**PBANKA_0312400 (DNA-directed RNA polymerase II subunit RPB2, putative) in Plasmodium berghei**

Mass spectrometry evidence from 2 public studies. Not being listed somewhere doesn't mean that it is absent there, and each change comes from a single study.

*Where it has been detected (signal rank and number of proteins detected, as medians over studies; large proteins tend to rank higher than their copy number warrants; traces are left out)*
zygotes: #670 of 1200 (1 study)

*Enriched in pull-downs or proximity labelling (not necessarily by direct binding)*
anti-RFP pull-downs from Plasmodium berghei ANKA gametocytes | mCherry-PP1c pull-down vs wild-type control pull-down | 7.8× (n=5)
anti-RFP pull-downs from Plasmodium berghei ANKA schizonts | mCherry-PP1c pull-down vs wild-type control pull-down | 10× (n=5)